Sus scrofa insulin-like growth factor-binding protein 7 precursor (NP_001157273.1)

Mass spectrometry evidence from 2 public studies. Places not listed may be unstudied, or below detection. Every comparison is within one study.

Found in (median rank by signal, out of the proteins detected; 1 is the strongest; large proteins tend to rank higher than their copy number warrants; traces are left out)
• skeletal muscle (thigh)	rank 1100 of 1700 (1 study)
• skeletal muscle (upper arm)	rank 1100 of 1600 (1 study)
• heart	rank 1200 of 1700 (1 study)